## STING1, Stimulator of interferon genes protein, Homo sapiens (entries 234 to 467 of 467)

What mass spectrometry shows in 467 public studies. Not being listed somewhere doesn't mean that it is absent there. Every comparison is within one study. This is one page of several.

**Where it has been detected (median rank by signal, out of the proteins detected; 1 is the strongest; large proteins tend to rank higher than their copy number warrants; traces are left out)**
- articular chondrocytes  rank 3400 of 7200 (1 study)
- DKFZ-BT40 cells  rank 3000 of 5600 (1 study)
- HFF-1 cells (Homo sapiens with Human betaherpesvirus 5)  rank 2800 of 5100 (1 study)
- SK-N-SH cells (Homo sapiens with Severe acute respiratory syndrome coronavirus 2)  rank 2700 of 4600 (1 study)
- keratinocytes  rank 2600 of 4300 (1 study)
- SeAx cells  rank 2400 of 3500 (1 study)
- U1 cells (Homo sapiens with Human immunodeficiency virus 1)  rank 3200 of 6400 (1 study)
- bone marrow mesenchymal stem cells  rank 2500 of 4000 (3 studies, 1200 to 3600)
- DAOY cells  rank 3400 of 7000 (1 study)
- skin organoid epidermis  rank 3400 of 7100 (1 study)
- SCaBER cells  rank 3000 of 5400 (1 study)
- BJ-5ta cells  rank 3200 of 6400 (1 study)
- pancreatic cancer cell lines  rank 2400 of 3500 (1 study)
- KBM-7 cells  rank 3500 of 7500 (1 study)
- Panc 10.05 cells  rank 3000 of 5500 (1 study)
- KG-1 cells  rank 3200 of 6000 (1 study)
- hCMEC/D3 cells  rank 3100 of 5500 (2 studies, 1800 to 4300)
- CuFi-5 cells  rank 2500 of 3700 (1 study)
- CaOV3 cells  rank 3000 of 5000 (1 study)
- HCT-15 cells  rank 3100 of 5400 (1 study)
- HFFF2 cells (Homo sapiens with Human betaherpesvirus 5)  rank 3500 of 6800 (1 study)
- exocrine pancreas  rank 3200 of 5800 (2 studies, 2800 to 3700)
- rectal cancer  rank 2700 of 4000 (1 study)
- adrenal gland  rank 3600 of 6900 (2 studies, 3300 to 3800)
- pleura  rank 3200 of 5500 (1 study)
- KURAMOCHI cells  rank 3100 of 5100 (1 study)
- monocyte-derived mature dendritic cells  rank 2700 of 3900 (1 study)
- NCI-H292 cells  rank 3400 of 6000 (1 study)
- melanoma  rank 3700 of 7300 (3 studies, 2400 to 4100)
- LP-1 cells  rank 4000 of 8100 (1 study)
- RH36 cells  rank 2900 of 4300 (1 study)
- GP2d cells  rank 3700 of 6700 (1 study)
- exocrine pancreas parenchyma  rank 3400 of 5900 (1 study)
- pancreatic islets  rank 3700 of 6900 (1 study)
- HFFF-TERT fibroblasts (Homo sapiens with Human betaherpesvirus 5)  rank 3500 of 6200 (1 study)
- WM239A cells  rank 3800 of 7200 (1 study)
- granulosa cells  rank 3400 of 5700 (1 study)
- HCCLM3 cells  rank 3500 of 5800 (1 study)
- cultured cancer cells  rank 4200 of 8300 (1 study)
- PEO1 cells  rank 3700 of 6300 (1 study)
- PLB-985 cells  rank 3600 of 5900 (1 study)
- SK-OV-3 cells  rank 3300 of 4900 (2 studies)
- H4 cells  rank 3400 of 5100 (1 study)
- MEL202 R625G-DEG cells  rank 4200 of 7900 (1 study)
- RD cells  rank 4200 of 7700 (2 studies, 3200 to 5200)
- SKOV3-IP1 cells  rank 3800 of 6300 (1 study)
- 1321N1 cells  rank 5000 of 11000 (1 study)
- HT-29 cells  rank 4600 of 9100 (3 studies, 3300 to 4700)
- RCC4 cells  rank 3900 of 6300 (1 study)
- vertebra bone marrow  rank 3600 of 5400 (1 study)
- dermal microvascular endothelial cells  rank 4000 of 6500 (1 study)
- LS180 cells  rank 5200 of 11000 (1 study)
- HCT116 cells  rank 4100 of 6700 (6 studies, 2800 to 7100)
- HaCaT cells  rank 4800 of 9000 (2 studies, 4400 to 5100)
- tumor pericytes  rank 3800 of 5600 (1 study)
- breast  rank 3900 of 5900 (1 study)
- SW480 cells  rank 4800 of 8800 (2 studies, 4000 to 5600)
- kidney cortex  rank 4000 of 6200 (1 study)
- jejunal mucosa  rank 4100 of 6400 (1 study)
- mesangial cells  rank 4300 of 6800 (1 study)
- pancreatic neuroendocrine neoplasm  rank 4400 of 7000 (1 study)
- kidney tubulointerstitium  rank 4300 of 6800 (1 study)
- colon goblet cells  rank 4400 of 6800 (1 study)
- TT cells  rank 4800 of 8100 (1 study)
- colon organoids  rank 4600 of 7500 (1 study)
- proximal tubular epithelial cells  rank 4300 of 6400 (1 study)
- transplanted colon organoids  rank 4400 of 6700 (1 study)
- Huh7 cells  rank 4600 of 7200 (1 study)
- tumor  rank 4300 of 6200 (1 study)
- HEK293 cells  rank 5000 of 8100 (5 studies, 3000 to 7300)
- A-498 cells  rank 4800 of 7400 (1 study)
- MDA-MB-231 cells  rank 5400 of 9400 (3 studies, 2500 to 6300)
- patient-derived tumoroids  rank 4500 of 6600 (1 study)
- kidney tubular epithelial cells  rank 5300 of 9200 (1 study)
- KYSE-270 cells  rank 5100 of 8300 (1 study)
- cholangiocytes  rank 4900 of 7500 (1 study)
- DLD-1 cells  rank 5600 of 9300 (2 studies, 4900 to 6300)
- BT-20 cells  rank 5200 of 8100 (1 study)
- valve interstitial cells  rank 5100 of 7600 (1 study)
- lentoid bodies  rank 5500 of 8700 (1 study)
- SEM cells  rank 5300 of 8100 (1 study)
- medulloblastoma  rank 5400 of 8200 (1 study)
- iPSC-derived astrocytes (Homo sapiens with JC polyomavirus)  rank 5200 of 7600 (1 study)
- medulloblastoma tumor  rank 5500 of 8300 (1 study)
- LS1034 cells  rank 5400 of 7900 (1 study)
- T-REx-293 cells  rank 5800 of 8900 (1 study)
- SU.86.86 cells  rank 5500 of 7900 (1 study)

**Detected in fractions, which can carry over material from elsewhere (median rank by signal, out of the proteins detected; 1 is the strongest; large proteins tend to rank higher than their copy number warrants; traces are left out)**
- myoblasts, membranes  rank 150 of 3000 (1 study)
- MRC-5 cells, membranes  rank 190 of 2800 (1 study)
- lung, extracellular vesicles  rank 150 of 1800 (1 study)
- metastatic melanoma tissue, extracellular vesicles  rank 680 of 6000 (1 study)
- fibroblasts, mitochondria-enriched membranes  rank 650 of 3100 (1 study)
- MOLM-13 cells, mitochondria  rank 580 of 2100 (1 study)
- foreskin fibroblasts, nucleus  rank 850 of 4500 (1 study)
- foreskin fibroblasts, cytoplasm  rank 1000 of 5900 (1 study)
- glomerulus, cellular fraction  rank 670 of 2300 (1 study)
- cerebral cortex, microvessels  rank 1600 of 6100 (1 study)
- engineered vascular tissue, soluble extract  rank 2000 of 8100 (1 study)
- fibroblasts, organelles (Homo sapiens with Murine respirovirus)  rank 2000 of 6700 (1 study)
- fibroblasts, organelles  rank 2000 of 6700 (1 study)

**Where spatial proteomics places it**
- endoplasmic reticulum  THP-1 cells
- nuclear outer membrane-endoplasmic reticulum membrane network  HEK293 cells
- nucleus (UniProt gives endoplasmic reticulum and cytoplasm)  SGBS adipocytes

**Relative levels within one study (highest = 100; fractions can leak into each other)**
- ovary cancer cell lines 100, pancreas cancer cell lines 87, upper aerodigestive tract cancer cell lines 78, large intestine cancer cell lines 55, down to biliary tract cancer cell lines 11
- HCC1954 cells 100, HCC1569 cells 80, HCC70 cells 74, HCC1937 cells 67, down to LCC2 cells 24
- MDA-MB-157 cells 100, CAL-51 cells 50, BT-20 cells 35, HCC1419 cells 31, down to T47D cells 19
- MDA-MB-468 cells 100, HCC1937 cells 38, SUM185PE cells 34, MDA-MB-231 cells 29, down to BT-549 cells 22
- Kupffer cells 100, hepatic stellate cells 95, liver sinusoidal endothelial cells 23
- OCI-AML5 cells 100, ML-2 cells 65, MOLM-13 cells 65, MM1 cells 56, down to RS4;11 cells 1
- SH-4 cells 100, SK-MEL-3 cells 70, RPMI-7951 cells 20, A375 cells 15, down to SK-MEL-1 cells 7
- ALL-PO cells 100, CCRF-HSB-2 cells 97, MOLT-13 cells 93, TALL-104 cells 89, down to MN-60 cells 14
- HUVEC 100, iPSC-derived endothelial cells 17
- fractions of trophectoderm stem cells: nanovesicles 100, whole 31
- stromal vascular fraction 100, white adipose tissue 30
- RPE1 cells 100, HCT116 cells 28, U2OS cells 6, HEK293T cells 4
- SNU-182 cells 100, SNU-387 cells 28, PH5CH hepatocytes 19, HLF cells 12, down to HuH-1 cells 5
- AsPC-1 cells 100, SW1990 cells 92, Panc 10.05 cells 50, HPAC cells 20, down to PANC-1 cells 2
- SNU-182 cells 100, PH5CM-LTb1 cells 36, SNU-387 cells 28, PH5CH cells 19, down to HuH-1 cells 5
- MOLM-16 cells 100, NOMO-1 cells 62, K562 cells 13

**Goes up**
- 6 Gy irradiation (48 h) vs untreated, in PBRM1 knockout cells, in human 1BR3-hTERT immortalized fibroblasts: 1.8× (n=2)
- osteogenic induction for 14 days vs growth medium (day 0), mock control cells, in human ASC/TERT1 adipose-derived mesenchymal stem cells carrying an empty vector: 5.8× (n=3)
- osteogenic induction for 14 days vs growth medium (day 0), control shRNA cells, in human ASC/TERT1 adipose-derived mesenchymal stem cells carrying a control shRNA vector: 5.1× (n=3)
- ancestral SARS-CoV-2 (7 days) vs UV-inactivated ancestral virus, in human Calu-3 lung adenocarcinoma cells: 1.9× (n=3)
- ancestral SARS-CoV-2 (7 days) vs not infected, in human Calu-3 lung adenocarcinoma cells: 1.9× (n=3)
- alpha variant SARS-CoV-2 (7 days) vs not infected, in human Calu-3 lung adenocarcinoma cells: 1.7× (n=3)
- doxycycline-induced EWSR1-FLI1 knockdown vs untreated, in human CHLA-10 Ewing sarcoma cells with doxycycline-inducible EWSR1-FLI1 shRNA: 2.4× (n=3)
- primary colorectal cancer tumour vs normal colon tissue, in formalin-fixed paraffin-embedded tissue from colorectal cancer patients: 1.8× (n=16)
- 1% O2 vs 20% O2 for 7 days, in primary human coronary artery endothelial cells cultured for 7 days: 2× (n=5)
- STM METTL3 inhibitor vs DMSO, in cultured human cells: 1.7× (n=4)
- 30 days of differentiation vs undifferentiated stem cells, in human neocortex-derived neuroepithelial stem cell cultures: 2× (n=3)
- 60 days of differentiation vs undifferentiated stem cells, in human neocortex-derived neuroepithelial stem cell cultures: 1.9× (n=3)
- embryoid body differentiation vs undifferentiated stem cells, in embryoid bodies differentiated from human HS980 embryonic stem cells vs human HS980 embryonic stem cells: 1.4× (n=3)
- doxycycline-induced EWSR1-ERG knockdown vs untreated, in human EW-3 Ewing sarcoma cells with doxycycline-inducible EWSR1-ERG shRNA: 1.5× (n=3)
- doxycycline-induced EWSR1-FLI1 knockdown vs untreated, in human EW-7 Ewing sarcoma cells with doxycycline-inducible EWSR1-FLI1 shRNA: 1.5× (n=3)
- neoplastic parenchyma vs histologically healthy acinar parenchyma, in microdissected parenchymal regions of pancreas from pancreatic ductal adenocarcinoma patients: 2.2× (n=9)
- COX6B1 knockout vs wild type, in human HEK293 cells: 1.5× (n=3)
- ATP5F1B knockout vs wild type, in human HEK293 cells: 1.8× (n=3)
- hypoxia (1% O2, 1 week) vs normoxia (21% O2), in human HEK293 wild-type cells: 1.5× (n=3)
- ionizing radiation-induced senescence vs proliferating cells, in human hTERT RPE-1 retinal pigment epithelial cells: 2× (n=4)
- iPSC-derived endothelial cells (day 21) vs undifferentiated iPSCs, in human iPSC-derived endothelial cells vs human induced pluripotent stem cells: quantified only in iEC (n=3)
- pitavastatin (24 h) vs DMSO, in BRAF-inhibitor resistant cells, in human K029A melanoma cells: 1.3× (n=3)
- chronic BRAF-inhibitor resistant vs parental, both DMSO-treated, in human K029A melanoma cells: 2.6× (n=3)
- differentiation day 4 (96 h) vs proliferating myoblasts (day -1), in immortalized human KM155C25 skeletal muscle satellite cells: 1.4× (n=3)
- lymphocyte-rich hepatocellular carcinoma vs adjacent normal tissue, in formalin-fixed paraffin-embedded liver tissue from patients with hepatocellular carcinoma: 3.2× (n=13)
- CL1-5 cell line vs CL1-0 cell line, in membrane proteins from human lung adenocarcinoma cell lines: quantified only in CL1-5 (n=3)
- palbociclib (7 days) vs DMSO, in serum-containing medium, in human MDA-MB-231 breast cancer cells: 3.6× (n=2)
- palbociclib (7 days) vs DMSO, serum-free medium for the last 24 h, in human MDA-MB-231 breast cancer cells: 2.4× (n=3)
- YKL-06-102 (24 h) vs DMSO, in human MM.1S multiple myeloma cells: 1.9× (n=2)
- M1 polarization (LPS + IFN-gamma) vs M2 polarization (IL-4 + IL-13), in in vitro polarized macrophages derived from blood monocytes of healthy donors: 2.4× (n=3)
- IFN-γ (24 h) vs no IFN-γ, both with negative control siRNA, in human NCI-H1944 lung adenocarcinoma cells: 1.3× (n=3)
- DOT1L inhibitor plus EZH2 inhibitor vs DMSO, in human OCI-Ly8 diffuse large B cell lymphoma cells: quantified only in Combination (n=4)
- RMC-7977 (168 h) vs DMSO, in human PANC-1 pancreatic cancer cells: 1.7× (n=3)
- pancreatic ductal adenocarcinoma vs normal, in formalin-fixed paraffin-embedded pancreas tissue from people: quantified only in ductal adenocarcinoma (n=9)
- 500 nM brequinar (24 h) vs DMSO, in human PaTu-8902 pancreatic cancer cells: 1.3× (n=3)
- 500 nM brequinar (7 days) vs DMSO, in human PaTu-8902 pancreatic cancer cells: 1.6× (n=3)
- PC3 prostate cancer cells vs benign RWPE-1 cells, both in MEM, in human PC3 prostate cancer cells vs human RWPE-1 benign prostate epithelial cells: 7.1× (n=3)
- olaparib plus abiraterone (24 h) vs untreated, in patient-derived organoids from metastatic prostate cancer (line B110L): 2.1× (n=2)
- doxycycline-induced EWSR1-FLI1 knockdown vs untreated, in human RH-1 Ewing sarcoma cells with doxycycline-inducible EWSR1-FLI1 shRNA: 1.8× (n=3)
- palbociclib alone (enlarged) vs palbociclib plus Torin1 for 6 days, in human RPE1 cells arrested in G1 with palbociclib: 2× (n=3)
- CTCF degradation by IAA (24 h) vs untreated, in human SEM B-cell acute lymphoblastic leukemia cells carrying an auxin-inducible degron on CTCF: 1.5× (n=3)
- CTCF degradation by IAA (48 h) vs untreated, in human SEM B-cell acute lymphoblastic leukemia cells carrying an auxin-inducible degron on CTCF: 2.1× (n=3)
- 10 µM TBBPA vs DMSO (8 days), in in vitro differentiated human SGBS adipocytes: 2.6× (n=4)
- 10 µM TCBPA vs DMSO (8 days), in in vitro differentiated human SGBS adipocytes: 1.6× (n=4)
- doxycycline-induced EWSR1-FLI1 knockdown vs untreated, in human TC-32 Ewing sarcoma cells with doxycycline-inducible EWSR1-FLI1 shRNA: 1.5× (n=3)
- DON vs untreated, in human U937 promonocytic cells: 1.4× (n=3)
- DON plus prostratin vs untreated, in human U937 promonocytic cells: 1.3× (n=3)
- laminar shear stress vs static, in human umbilical vein endothelial cells (HUVEC) cultured under flow or static conditions: 1.7× (n=4)
- TBXT-inhibiting DARPin D4 vs control DARPin E3_5, both with non-targeting sgRNA, in human UM-Chor1 chordoma cells expressing Cas9: 1.6× (n=3)

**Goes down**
- 22Rv1 prostate cancer cells vs benign RWPE-1 cells, both in MEM, in human 22Rv1 prostate cancer cells vs human RWPE-1 benign prostate epithelial cells: quantified only in RWPE-1 MEM (n=3)
- CR-1-31-B (10 nM, 36 h) vs DMSO, in BRAF-inhibitor-resistant human A375R melanoma cells selected with PLX4032: 2.3× (n=4)
- adrenocortical tumour vs normal adrenal tissue, in adrenal gland tissue from children: 2.1× (n=32)
- adipogenic differentiation (14 days) vs undifferentiated, in human bone marrow-derived mesenchymal stromal cells expanded in culture: 2.4× (n=5)
- rosiglitazone vs solvent control, in adipocytes differentiated in culture from stromal vascular fraction cells of human subcutaneous adipose tissue: 1.5× (n=7)
- late basophilic stage vs proerythroblast/early basophilic stage, in FACS-sorted erythroid cells from in vitro differentiation of human CD34+ hematopoietic stem and progenitor cells: 1.6× (n=4)
- orthochromatic stage vs polychromatophilic stage, in FACS-sorted erythroid cells from in vitro differentiation of human CD34+ hematopoietic stem and progenitor cells: 2× (n=4)
- STIL vs FOXJ1-negative epithelium, in laser-microdissected epithelial cells from human fallopian tube lesions and high-grade serous carcinoma: 2.2× (n=8)
- p53 signature vs FOXJ1-negative epithelium, in laser-microdissected epithelial cells from human fallopian tube lesions and high-grade serous carcinoma: 2.8× (n=5)
- invasive carcinoma vs FOXJ1-negative epithelium, in laser-microdissected epithelial cells from human fallopian tube lesions and high-grade serous carcinoma: 3.7× (n=6)
- HCMV infection (48 h) vs mock, in wild-type cells, in human HFF-1 foreskin fibroblasts: 2.6× (n=4)
- HCMV infection (48 h) vs mock, in ZAP knockout cells, in human HFF-1 foreskin fibroblasts: 2.7× (n=4)
- HCMV infection (72 h) vs mock, in ZAP knockout cells, in human HFF-1 foreskin fibroblasts: 1.7× (n=4)
- NCGC-6782 (1 µM, 24 h) vs DMSO, in human HT-1080 cells: 1.7× (n=4)
- Inflachromene (5 days) vs untreated, in proliferative early-passage human IMR90 lung fibroblasts: 1.7× (n=3)
- iPSC 201B7 vs parental dermal fibroblasts, in human induced pluripotent stem cells 201B7 vs human dermal fibroblasts HDF1388 in culture: quantified only in Fibroblasts (n=3)
- pitavastatin plus GGPP vs pitavastatin alone, in BRAF-inhibitor resistant cells, in human K029A melanoma cells: 1.4× (n=3)
- imatinib-resistant ImR vs parental K562, both drug-free, in human K562 chronic myeloid leukemia cells and their imatinib-resistant derivative ImR: 1.5× (n=4)
- PUM2 siRNA vs non-targeting siRNA, in human KGN granulosa tumor cells: 1.9× (n=3)
- hepatocellular carcinoma vs intrahepatic cholangiocarcinoma on normal liver, in fresh-frozen tumour tissue from patients with liver or bile duct cancers: 3.8× (n=6)
- LNCaP prostate cancer cells vs benign RWPE-1 cells, both in MEM, in human LNCaP prostate cancer cells vs human RWPE-1 benign prostate epithelial cells: quantified only in RWPE-1 MEM (n=3)
- lung tumor vs normal tumor-adjacent tissue, in lung tissue of non-small cell lung cancer patients: 1.5× (n=25)
- large cell neuroendocrine carcinoma vs adenocarcinoma, in early-stage non-small cell lung cancer tumours: 1.4× (n=10)
- M1 macrophages vs monocytes, in monocyte-derived myeloid cells from healthy human blood donors vs monocytes from healthy human blood donors: 5.4× (n=3)
- M2 macrophages vs monocytes, in monocyte-derived myeloid cells from healthy human blood donors vs monocytes from healthy human blood donors: 8.9× (n=3)
- M2a (M-CSF, then IL-4 and IL-13) vs M1 (GM-CSF, then LPS and IFN-γ), in primary human monocyte-derived macrophages differentiated in vitro from blood CD14+ monocytes: 4.1× (n=4)
- day 10 vs day 1 of differentiation, without IGF1, in primary human myotubes differentiated in culture from skeletal muscle myoblasts in serum-free medium: 1.8× (n=4)
- day 10 vs day 1 of differentiation, with IGF1, in primary human myotubes differentiated in culture from skeletal muscle myoblasts in serum-free medium: 1.9× (n=4)
- RMC-7977 (24 h) vs DMSO, in human PANC-1 pancreatic cancer cells: 2.3× (n=3)
- STAU1 knockdown vs control, in human RD embryonal rhabdomyosarcoma cells: quantified only in Control (n=3)
- rosiglitazone vs DMSO (8 days), in in vitro differentiated human SGBS adipocytes: 1.6× (n=3)
- 10 µM TBBPS vs DMSO (8 days), in in vitro differentiated human SGBS adipocytes: 1.6× (n=4)
- CDS2 knockout vs control sgRNA, in human SK-MEL-2 melanoma cells: 2.9× (n=4)
- MVA infection (4 h) vs mock-infected (4 h), in PMA-differentiated human THP-1 macrophages: 1.8× (n=2)
- MVA infection (12 h) vs mock-infected (12 h), in PMA-differentiated human THP-1 macrophages: 1.5× (n=2)
- MVA infection with cytosine arabinoside (12 h) vs mock-infected (12 h), in PMA-differentiated human THP-1 macrophages: 1.6× (n=2)
- PMA-differentiated M0 macrophages vs undifferentiated THP-1 monocytes, in PMA-differentiated human THP-1 macrophages vs human THP-1 cells: 5× (n=3)
- temozolomide for 6 days vs untreated, in human U251 glioblastoma cells under continuous temozolomide treatment: 3.1× (n=5)
- temozolomide for 10 days vs untreated, in human U251 glioblastoma cells under continuous temozolomide treatment: 1.9× (n=5)
- temozolomide for 21 days vs untreated, in human U251 glioblastoma cells under continuous temozolomide treatment: 2× (n=5)
- RAD23B siRNA vs non-targeting control siRNA, in etoposide-induced senescent cells, in human WI-38 fibroblasts made senescent by etoposide treatment: 1.4× (n=4)

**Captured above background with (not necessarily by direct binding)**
- modified AMANZI A RNA pull-down vs sense control RNA pull-down, in RNA pull-downs from nuclear extract of human cultured cells: quantified only in AMANZI A modified (n=3)
- mEGFP-SEC22B pull-down vs mEGFP alone pull-down, in GFP-Trap pull-downs from lentivirally transduced human HUVECs: 14× (n=3)
- APH1A-miniTurbo pull-down vs GFP-miniTurbo, both DMSO, in streptavidin pull-downs of miniTurbo proximity labelling in human KBM7 cells: 6.3× (n=3)
- IFNAR1-TurboID vs Lyn11-GFP-TurboID, both with IFN-α2 for 20 min, in streptavidin pull-downs of biotinylated proteins from human MRC-5/hTERT lung fibroblasts expressing TurboID fusions: quantified only in IFNAR1 20 min (n=3)
- 673A-MA probe pull-down vs DMSO no-probe control, in streptavidin pull-downs from human cells with doxycycline-induced NRAS Q61R expression after 14 days of senescence induction: 9.9× (n=4)
- OB-b3 probe (1 µM) vs null probe (20 µM), in biotin-azide Neutravidin pull-downs of photo-crosslinked probe-labelled proteins from human SJSA-1 cells: quantified only in OB-b3 probe (n=4)
- OP-1 probe (10 µM) vs null probe (20 µM), in biotin-azide Neutravidin pull-downs of photo-crosslinked probe-labelled proteins from human SJSA-1 cells: quantified only in OP-1 probe (n=4)
- PP-2 probe (5 µM) vs null probe (20 µM), in biotin-azide Neutravidin pull-downs of photo-crosslinked probe-labelled proteins from human SJSA-1 cells: quantified only in PP-2 probe (n=4)
- OB-b3 probe vs parent compound OB-b alone, in streptavidin-type (NeutrAvidin) enrichment of probe-labelled proteins from human SJSA-1 cells: quantified only in probe (n=4)
- probe PP-2 vs parent compound without probe, in biotin-neutravidin enrichments of photo-crosslinked, clicked proteins from human SJSA-1 osteosarcoma cells: quantified only in probe (n=4)
- NS4A BioID vs negative control, in BioID proximity-labelled proteins from human T-REx HEK293 cells: quantified only in NS4A (n=4)

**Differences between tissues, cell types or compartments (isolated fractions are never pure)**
- immune-enriched vs tumor-enriched cellular neighborhood, in archival FFPE triple-negative breast cancer tissue, laser-microdissected cellular neighborhoods: 1.9× higher (n=4)
- membrane/organelle fraction vs cytosol, resting cells, in Homo sapiens CD4+ T cells: 4.9× higher (n=3)
- isolated cerebral vessels vs bulk cortical tissue, in cortical brain tissue of healthy adult humans: 62× higher (n=4)
- FOXJ1-positive vs FOXJ1-negative epithelium, in laser-microdissected epithelial cells from human fallopian tube lesions and high-grade serous carcinoma: 2× higher (n=25)
- nuclear vs cytoplasmic fraction, mock-infected, in Homo sapiens foreskin fibroblasts: 1.5× higher (n=3)
- immortalized HCMEC/D3 cells vs primary HBMVEC, in Homo sapiens: 2.9× lower (n=3)
- hepatic stellate cells vs hepatocytes, in Homo sapiens: quantified only in Stellate cells (n=3)
- HUVECs vs iPSCs, in Homo sapiens: quantified only in HUVEC (n=3)
- monocytes vs CD8+ T cells, in Homo sapiens: 5.1× higher (n=4)
- fibroblast-like synoviocytes vs mesenchymal stromal cells, in Homo sapiens: 1.8× higher (n=5)
- extruded nanovesicles vs whole cell lysate, in Homo sapiens trophectoderm stem cells: 2.7× higher (n=5)
- whole adipose tissue vs stromal vascular fraction, in Homo sapiens: 3.3× lower (n=7)

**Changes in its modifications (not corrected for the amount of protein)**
- S345 phosphorylation (Q86WV6): SCF (30 min) vs untreated, in human skin-derived mast cells cultured from skin: 1.9× higher (n=3)
- S345 phosphorylation (Q86WV6): SCF (30 min) vs untreated, in human skin-derived mast cells cultured from foreskin tissue: 1.9× higher (n=3)